## cytochrome c oxidase subunit 5A, mitochondrial (XP_017284165.1) in Kryptolebias marmoratus

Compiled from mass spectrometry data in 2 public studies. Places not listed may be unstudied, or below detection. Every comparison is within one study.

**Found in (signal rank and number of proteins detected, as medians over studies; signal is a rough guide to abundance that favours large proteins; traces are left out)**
  brain: no. 220 of 810 (1 study)
  forebrain: no. 310 of 1200 (1 study)
  liver: no. 290 of 800 (1 study)